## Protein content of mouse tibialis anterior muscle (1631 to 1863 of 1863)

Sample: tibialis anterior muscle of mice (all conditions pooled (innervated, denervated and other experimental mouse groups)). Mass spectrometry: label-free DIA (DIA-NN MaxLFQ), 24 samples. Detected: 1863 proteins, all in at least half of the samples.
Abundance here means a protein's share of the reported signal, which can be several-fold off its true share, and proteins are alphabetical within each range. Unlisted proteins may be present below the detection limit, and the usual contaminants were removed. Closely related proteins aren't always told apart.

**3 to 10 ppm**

Aarsd1
Abra
Acaa1a
Acox1
Acsl3
Actr1b
Add3
Afg1l
Akap12
Akt1
Aldh9a1
Amy1/Amy2a5
Ankrd23
Ano10
Anpep
Appl1
Arf5
Arpc1a
Art1
Asah1
Asb2
Asl
Asph
Atp2b1
C8b
Cast
Cd163
Celf1
Chordc1
Ckap4
Clcn1
Clic1
Clic4
Cltb
Cnp
Cobl
Cops8
Cotl1
Cox6a1
Creld1
Csrp1
Ctsa
Cyfip1
Cygb
Dctpp1
Ddx3y
Dnaja1
Dnajb5
Dnase1l1
Drg2
Dync1li1
Fasn
Fitm2
Flot2
Fmo2
G6pdx
Gaa
Gabarapl2
Gatc
Gda
Glg1
Glrx2
Gna11
Gpam
Grpel1
Herc4
Hk1
Hnrnpul1
Homer1
Hprt1
Hsph1
Hyou1
Ifi211
Inhca
Ipo4
Itch
Kcna7
Khdrbs1
Lamp2
Limch1
Lman2l
Lmod1
Magoh/Magohb
Man2a2
Mapkapk3
Mapre1
Mecp2
Mgll
Mlycd
Mmaa
Mrpl53
Mrpl9
Mrps2
Msi2
Mtap
Mtarc2
Mup1
Myg1
Naa20
Naa25
Nae1
Nans
Ndufaf2
Neu2
Nfs1
Nhlrc2
Nif3l1
Nubpl
Nudt19
Nudt3
Nxn
Ogt
Osbpl1a
Ig lambda-1 chain C region (P01843)
Pip4k2b
Pls3
Plxdc2
Podn
Por
Ppm1f
Ppp1r1a
Ppp2r5e
Ppp6c
Preb
Prkag3
Prmt5
Prune1
Psmd10
Psme3
Ranbp2
Rnf114
Rpl31
Rragc
Samhd1
Scfd1
Scn4a
Sdf2
Sec24a
Selenop
Septin8
Serhl
Serping1
Skt
Slc44a2
Smu1
Smyd2
Smyd5
Snrnp200
Snrpb/Snrpn
Sparcl1
Sqor
Srsf7
Stat3
Stub1
Stx4
Sult1a1
Sync
Tagln2
Tardbp
Tbc1d17
Tbcb
Tjp1
Tmco1
Tnc
Tor1aip2
Tor1b
Tppp3
Ttll12
Txndc12
Ube3a
Ubl3
Ubr3
Usp24
Usp7
Vamp3
Wfs1
Ywhah
Zng1

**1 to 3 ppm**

Acat2
Ahcyl2
Arrb1
Atp6v1b2
Atp6v1h
Bag5
Bud31
Card19
Cdk16
Chd4
Clasp2
Comp
Cspg4
Cybc1
Deptor
Efhd2
Exosc4
Fmo5
Get4
Git2
Hdhd5
Hgs
Jup
Kpna4
Mlf1
Mrpl46
Mrps7
Myo1d
Nop58
Nrdc
Obsl1
Oxnad1
Plin1
Prpsap2
Pxmp2
Rrm1
Rwdd1
Serpina10
Sgta
Sh2b1
Slc12a2
Slc44a1
Smc1a
Sntb1
Ssb
Sun1
Timm9
Tmem38b
Trappc9
Ubl5
Vps45

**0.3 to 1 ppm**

Cyp4b1
Hccs
Mrps35
Osbpl11